## Cricetulus griseus Grn, Granulins

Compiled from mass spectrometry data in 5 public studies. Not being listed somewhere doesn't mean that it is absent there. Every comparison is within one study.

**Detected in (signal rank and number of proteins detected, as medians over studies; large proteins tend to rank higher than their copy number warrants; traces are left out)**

- CHO-K1 cells; rank 910 of 3700 (4 studies, 190 to 2600)
- CHO-K1GS cells; rank 2400 of 4700 (1 study)

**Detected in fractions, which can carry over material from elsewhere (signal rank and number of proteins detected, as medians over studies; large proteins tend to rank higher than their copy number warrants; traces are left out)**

- CHO-K1 cells, extracellular vesicles; rank 60 of 280 (1 study)
- CHO cells, culture medium; rank 190 of 1400 (1 study)

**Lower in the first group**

- non-antibody-producing CHO-K1GS cells grown in shake-flask culture | stationary phase (168 h) vs exponential growth phase (96 h) | 1.7x (n=4)

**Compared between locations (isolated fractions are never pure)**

- Cricetulus griseus CHO-K1 cells | small extracellular vesicles vs microvesicles, logarithmic phase | quantified only in EV log phase (n=2)
- Cricetulus griseus CHO-K1 cells | small extracellular vesicles vs microvesicles, late death phase | quantified only in EV late death (n=2)